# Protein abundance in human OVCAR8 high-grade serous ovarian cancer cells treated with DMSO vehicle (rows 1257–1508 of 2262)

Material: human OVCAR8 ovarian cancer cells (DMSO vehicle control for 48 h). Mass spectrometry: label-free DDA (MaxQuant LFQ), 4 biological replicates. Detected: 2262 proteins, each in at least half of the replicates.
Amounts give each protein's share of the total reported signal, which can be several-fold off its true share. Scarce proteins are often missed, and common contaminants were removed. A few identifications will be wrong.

Rank	Gene name	Description	Share (ppm)
1257	UBXN4	UBX domain-containing protein 4	98
1258	PCBD1	Pterin-4-alpha-carbinolamine dehydratase	97
1259	ALDH18A1	Delta-1-pyrroline-5-carboxylate synthase	97
1260	DNAJB11	DnaJ homolog subfamily B member 11	97
1261	PREP	Prolyl endopeptidase	97
1262	ARHGAP1	Rho GTPase-activating protein 1	97
1263	IMPA1	Inositol monophosphatase 1	97
1264	PRPF31	U4/U6 small nuclear ribonucleoprotein Prp31	97
1265	ECPAS	Proteasome adapter and scaffold protein ECM29	97
1266	SMN1	Survival motor neuron protein	97
1267	KIFBP	KIF-binding protein	96
1268	NT5C2	Cytosolic purine 5'-nucleotidase	96
1269	GET3	ATPase GET3	96
1270	HCFC1	Host cell factor 1	96
1271	THOC3	THO complex subunit 3	96
1272	MSH2	DNA mismatch repair protein Msh2	96
1273	ALCAM	CD166 antigen	96
1274	SPCS2	Signal peptidase complex subunit 2	96
1275	WDR12	Ribosome biogenesis protein WDR12	96
1276	PPP2R5D	Serine/threonine-protein phosphatase 2A 56 kDa regulatory subunit delta isoform	95
1277	PPP2R2A	Serine/threonine-protein phosphatase 2A 55 kDa regulatory subunit B alpha isoform	95
1278	AP2A2	AP-2 complex subunit alpha-2	95
1279	PSMD4	26S proteasome non-ATPase regulatory subunit 4	95
1280	CTSA	Lysosomal protective protein	95
1281	ECI2	Enoyl-CoA delta isomerase 2	95
1282	COPS8	COP9 signalosome complex subunit 8	95
1283	RANBP2	E3 SUMO-protein ligase RanBP2	95
1284	KPNA6	Importin subunit alpha-7	95
1285	NTMT1	N-terminal Xaa-Pro-Lys N-methyltransferase 1	95
1286	SEC61G	Protein transport protein Sec61 subunit gamma	95
1287	SUMF2	Inactive C-alpha-formylglycine-generating enzyme 2	95
1288	NCOA5	Nuclear receptor coactivator 5	94
1289	TRIP6	Thyroid receptor-interacting protein 6	94
1290	SNX9	Sorting nexin-9	94
1291	CAVIN2	Caveolae-associated protein 2	94
1292	RSU1	Ras suppressor protein 1	94
1293	HSD17B11	Estradiol 17-beta-dehydrogenase 11	94
1294	GNL3	Guanine nucleotide-binding protein-like 3	94
1295	UBLCP1	Ubiquitin-like domain-containing CTD phosphatase 1	94
1296	CSNK2A2	Casein kinase II subunit alpha'	94
1297	PRKAR1A	cAMP-dependent protein kinase type I-alpha regulatory subunit	93
1298	SPTLC1	Serine palmitoyltransferase 1	93
1299	DNM1L	Dynamin-1-like protein	93
1300	SYAP1	Synapse-associated protein 1	93
1301	EIF2A	Eukaryotic translation initiation factor 2A	93
1302	GMPPB	Mannose-1-phosphate guanylyltransferase catalytic subunit beta	93
1303	MRPS27	Small ribosomal subunit protein mS27	92
1304	NUP155	Nuclear pore complex protein Nup155	92
1305	NAA50	N-alpha-acetyltransferase 50	92
1306	ITPA	Inosine triphosphate pyrophosphatase	92
1307	FAM98A	Protein FAM98A	92
1308	UGGT1	UDP-glucose:glycoprotein glucosyltransferase 1	92
1309	ADSL	Adenylosuccinate lyase	92
1310	CCDC86	Coiled-coil domain-containing protein 86	92
1311	COPS4	COP9 signalosome complex subunit 4	92
1312	OSTF1	Osteoclast-stimulating factor 1	91
1313	RAVER1	Ribonucleoprotein PTB-binding 1	91
1314	GRSF1	G-rich sequence factor 1	91
1315	RFC5	Replication factor C subunit 5	91
1316	LRRC47	Leucine-rich repeat-containing protein 47	91
1317	STX7	Syntaxin-7	90
1318	PTGR1	Prostaglandin reductase 1	90
1319	DHRS1	Dehydrogenase/reductase SDR family member 1	90
1320	NIBAN2	Protein Niban 2	90
1321	PWP2	Periodic tryptophan protein 2 homolog	90
1322	NSUN2	RNA cytosine C(5)-methyltransferase NSUN2	90
1323	NNT	NAD(P) transhydrogenase, mitochondrial	89
1324	GORASP2	Golgi reassembly-stacking protein 2	89
1325	BIN1	Myc box-dependent-interacting protein 1	89
1326	ATP5MK	ATP synthase F(0) complex subunit k, mitochondrial	89
1327	GLB1	Beta-galactosidase	89
1328	NDUFAF2	NADH dehydrogenase [ubiquinone] 1 alpha subcomplex assembly factor 2	89
1329	RRP9	U3 small nucleolar RNA-interacting protein 2	89
1330	CWC27	Spliceosome-associated protein CWC27 homolog	89
1331	SNX3	Sorting nexin-3	88
1332	PPP1R12A	Protein phosphatase 1 regulatory subunit 12A	88
1333	PES1	Pescadillo homolog	88
1334	PGM2	Phosphopentomutase	88
1335	IST1	IST1 homolog	88
1336	GATAD2B	Transcriptional repressor p66-beta	87
1337	DNAJB1	DnaJ homolog subfamily B member 1	87
1338	ANXA4	Annexin A4	87
1339	GRWD1	Glutamate-rich WD repeat-containing protein 1	87
1340	MRPS22	Small ribosomal subunit protein mS22	87
1341	PPP5C	Serine/threonine-protein phosphatase 5	87
1342	DIS3	Exosome complex exonuclease RRP44	87
1343	PRRC2C	Protein PRRC2C	86
1344	POLR2B	DNA-directed RNA polymerase II subunit RPB2	86
1345	PWP1	Periodic tryptophan protein 1 homolog	86
1346	SNRNP40	U5 small nuclear ribonucleoprotein 40 kDa protein	86
1347	MAP4K4	Mitogen-activated protein kinase kinase kinase kinase 4	86
1348	SDC1	Syndecan-1	86
1349	CDC5L	Cell division cycle 5-like protein	86
1350	SART3	Spliceosome associated factor 3, U4/U6 recycling protein	86
1351	CNOT1	CCR4-NOT transcription complex subunit 1	86
1352	STAT1	Signal transducer and activator of transcription 1-alpha/beta	86
1353	PSMG1	Proteasome assembly chaperone 1	86
1354	ATXN2	Ataxin-2	86
1355	HEXB	Beta-hexosaminidase subunit beta	86
1356	SPCS3	Signal peptidase complex subunit 3	85
1357	BPNT1	3'(2'),5'-bisphosphate nucleotidase 1	85
1358	AP3M1	AP-3 complex subunit mu-1	85
1359	DRG1	Developmentally-regulated GTP-binding protein 1	85
1360	AP1G1	AP-1 complex subunit gamma-1	85
1361	ATP1B1	Sodium/potassium-transporting ATPase subunit beta-1	85
1362	PFKM	ATP-dependent 6-phosphofructokinase, muscle type	84
1363	ANAPC7	Anaphase-promoting complex subunit 7	84
1364	STX12	Syntaxin-12	84
1365	PLAA	Phospholipase A-2-activating protein	84
1366	KARS1	Lysine--tRNA ligase	84
1367	ATG3	Ubiquitin-like-conjugating enzyme ATG3	84
1368	ALDH1B1	Aldehyde dehydrogenase X, mitochondrial	83
1369	PTRH2	Peptidyl-tRNA hydrolase 2, mitochondrial	83
1370	SORD	Sorbitol dehydrogenase	83
1371	SCRIB	Protein scribble homolog	83
1372	CNDP2	Cytosolic non-specific dipeptidase	83
1373	COPS7B	COP9 signalosome complex subunit 7b	83
1374	RBM12	RNA-binding protein 12	83
1375	AGPS	Alkyldihydroxyacetonephosphate synthase, peroxisomal	83
1376	ATP6V1C1	V-type proton ATPase subunit C 1	83
1377	EPS15	Epidermal growth factor receptor substrate 15	83
1378	MTA2	Metastasis-associated protein MTA2	82
1379	IDH3B	Isocitrate dehydrogenase [NAD] subunit beta, mitochondrial	82
1380	STXBP2	Syntaxin-binding protein 2	82
1381	DENR	Density-regulated protein	82
1382	DPYSL3	Dihydropyrimidinase-related protein 3	82
1383	CHLSN	Protein cholesin	82
1384	PTPN11	Tyrosine-protein phosphatase non-receptor type 11	82
1385	AP3D1	AP-3 complex subunit delta-1	82
1386	ACP1	Low molecular weight phosphotyrosine protein phosphatase	82
1387	MSLN	Mesothelin	82
1388	EIF1AX/EIF1AY	Eukaryotic translation initiation factor 1A, X-chromosomal	82
1389	TSPYL5	Testis-specific Y-encoded-like protein 5	82
1390	CTSC	Dipeptidyl peptidase 1	82
1391	CDKN2A/CDKN2B	Cyclin-dependent kinase inhibitor 2A	81
1392	CTNNB1	Catenin beta-1	81
1393	PAWR	PRKC apoptosis WT1 regulator protein	81
1394	SLTM	SAFB-like transcription modulator	81
1395	FIP1L1	Pre-mRNA 3'-end-processing factor FIP1	81
1396	PABPC4	Polyadenylate-binding protein 4	81
1397	UBE2O	(E3-independent) E2 ubiquitin-conjugating enzyme	81
1398	TXNDC9	Thioredoxin domain-containing protein 9	80
1399	GPKOW	G-patch domain and KOW motifs-containing protein	80
1400	NDUFS1	NADH-ubiquinone oxidoreductase 75 kDa subunit, mitochondrial	80
1401	PRKAR2A	cAMP-dependent protein kinase type II-alpha regulatory subunit	80
1402	FLII	Protein flightless-1 homolog	80
1403	KIF2A	Kinesin-like protein KIF2A	80
1404	DHFR/DHFR2	Dihydrofolate reductase	80
1405	ABCF2	ATP-binding cassette sub-family F member 2	80
1406	NDUFS8	NADH dehydrogenase [ubiquinone] iron-sulfur protein 8, mitochondrial	80
1407	UBA3	NEDD8-activating enzyme E1 catalytic subunit	80
1408	DDX46	Probable ATP-dependent RNA helicase DDX46	80
1409	VASP	Vasodilator-stimulated phosphoprotein	80
1410	ARL6IP5	PRA1 family protein 3	79
1411	AP1S1	AP-1 complex subunit sigma-1A	79
1412	RABGGTB	Geranylgeranyl transferase type-2 subunit beta	79
1413	DARS2	Aspartate--tRNA ligase, mitochondrial	79
1414	VTA1	Vacuolar protein sorting-associated protein VTA1 homolog	79
1415	FAF1	FAS-associated factor 1	79
1416	QTRT1	Queuine tRNA-ribosyltransferase catalytic subunit 1	79
1417	NLN	Neurolysin, mitochondrial	79
1418	PAIP1	Polyadenylate-binding protein-interacting protein 1	78
1419	NCAPG	Condensin complex subunit 3	78
1420	DNAJB4	DnaJ homolog subfamily B member 4	78
1421	DLD	Dihydrolipoyl dehydrogenase, mitochondrial	78
1422	UBE2E2/UBE2E3	Ubiquitin-conjugating enzyme E2 E2	78
1423	SACM1L	Phosphatidylinositol-3-phosphatase SAC1	78
1424	NUP43	Nucleoporin Nup43	78
1425	HEXIM1	Protein HEXIM1	78
1426	RFC3	Replication factor C subunit 3	78
1427	LAMP2	Lysosome-associated membrane glycoprotein 2	77
1428	UNC45A	Protein unc-45 homolog A	77
1429	SNF8	Vacuolar-sorting protein SNF8	77
1430	CYFIP1	Cytoplasmic FMR1-interacting protein 1	77
1431	RAD21	Double-strand-break repair protein rad21 homolog	77
1432	RHOG	Rho-related GTP-binding protein RhoG	77
1433	TNKS1BP1	182 kDa tankyrase-1-binding protein	77
1434	GIPC1	PDZ domain-containing protein GIPC1	77
1435	SMARCB1	SWI/SNF-related matrix-associated actin-dependent regulator of chromatin subfamily B member 1	77
1436	EML4	Echinoderm microtubule-associated protein-like 4	77
1437	TFAM	Transcription factor A, mitochondrial	77
1438	UCHL3	Ubiquitin carboxyl-terminal hydrolase isozyme L3	77
1439	POGLUT3	Protein O-glucosyltransferase 3	77
1440	ANLN	Anillin	76
1441	GRN	Progranulin	76
1442	ATP6V1E1	V-type proton ATPase subunit E 1	76
1443	TRMT112	Multifunctional methyltransferase subunit TRM112-like protein	76
1444	ATP6V1H	V-type proton ATPase subunit H	76
1445	RFC4	Replication factor C subunit 4	76
1446	XPO5	Exportin-5	75
1447	TUBG1/TUBG2	Tubulin gamma-1 chain	75
1448	ANKFY1	Rabankyrin-5	75
1449	GBF1	Golgi-specific brefeldin A-resistance guanine nucleotide exchange factor 1	75
1450	RPL37A	Large ribosomal subunit protein eL43	75
1451	DYNC1LI1	Cytoplasmic dynein 1 light intermediate chain 1	75
1452	RNPEP	Aminopeptidase B	75
1453	YBX2	Y-box-binding protein 2	75
1454	ABRACL	Costars family protein ABRACL	75
1455	NES	Nestin	75
1456	COMT	Catechol O-methyltransferase	75
1457	EIF2AK2	Interferon-induced, double-stranded RNA-activated protein kinase	74
1458	PDE6D	Retinal rod rhodopsin-sensitive cGMP 3',5'-cyclic phosphodiesterase subunit delta	74
1459	TRA2A	Transformer-2 protein homolog alpha	74
1460	CDK5	Cyclin-dependent kinase 5	74
1461	BOP1	Ribosome biogenesis protein BOP1	74
1462	DNAJA3	DnaJ homolog subfamily A member 3, mitochondrial	74
1463	NCLN	BOS complex subunit NCLN	73
1464	TOMM34	Mitochondrial import receptor subunit TOM34	73
1465	CPSF7	Cleavage and polyadenylation specificity factor subunit 7	73
1466	HIBADH	3-hydroxyisobutyrate dehydrogenase, mitochondrial	73
1467	AP1M1	AP-1 complex subunit mu-1	73
1468	FKBP10	Peptidyl-prolyl cis-trans isomerase FKBP10	73
1469	RRM1	Ribonucleoside-diphosphate reductase large subunit	73
1470	DIAPH1	Protein diaphanous homolog 1	73
1471	NUMBL	Numb-like protein	73
1472	MPI	Mannose-6-phosphate isomerase	73
1473	TMX3	Protein disulfide-isomerase TMX3	73
1474	PPP2R5E	Serine/threonine-protein phosphatase 2A 56 kDa regulatory subunit epsilon isoform	73
1475	F8W031	DUF3456 domain-containing protein	73
1476	HSPBP1	Hsp70-binding protein 1	73
1477	COLGALT1	Procollagen galactosyltransferase 1	73
1478	EFNB1	Ephrin-B1	73
1479	TACO1	Translational activator of cytochrome c oxidase 1	73
1480	HAGH	Hydroxyacylglutathione hydrolase, mitochondrial	72
1481	PELP1	Proline-, glutamic acid- and leucine-rich protein 1	72
1482	SKIC3	Superkiller complex protein 3	72
1483	BID	BH3-interacting domain death agonist	72
1484	QNG1	Queuosine 5'-phosphate N-glycosylase/hydrolase	72
1485	MPRIP	Myosin phosphatase Rho-interacting protein	72
1486	PLPBP	Pyridoxal phosphate homeostasis protein	72
1487	PTK7	Inactive tyrosine-protein kinase 7	71
1488	GDA	Guanine deaminase	71
1489	CLPB	Mitochondrial disaggregase	71
1490	TRMT6	tRNA (adenine(58)-N(1))-methyltransferase non-catalytic subunit TRM6	71
1491	CCNB1	G2/mitotic-specific cyclin-B1	71
1492	HUWE1	E3 ubiquitin-protein ligase HUWE1	71
1493	RELA	Transcription factor p65	71
1494	TRIM33	E3 ubiquitin-protein ligase TRIM33	71
1495	TXNL1	Thioredoxin-like protein 1	71
1496	TPP2	Tripeptidyl-peptidase 2	71
1497	CKS1B	Cyclin-dependent kinases regulatory subunit 1	71
1498	RPRD1B	Regulation of nuclear pre-mRNA domain-containing protein 1B	71
1499	MPDU1	Mannose-P-dolichol utilization defect 1 protein	71
1500	NAT10	RNA cytidine acetyltransferase	71
1501	TM9SF2	Transmembrane 9 superfamily member 2	70
1502	PPP6R3	Serine/threonine-protein phosphatase 6 regulatory subunit 3	70
1503	SMARCC2	SWI/SNF complex subunit SMARCC2	70
1504	PNPT1	Polyribonucleotide nucleotidyltransferase 1, mitochondrial	70
1505	HGS	Hepatocyte growth factor-regulated tyrosine kinase substrate	70
1506	HDHD5	Haloacid dehalogenase-like hydrolase domain-containing 5	70
1507	UBE2Z	Ubiquitin-conjugating enzyme E2 Z	70
1508	TOR1AIP2	Torsin-1A-interacting protein 2	70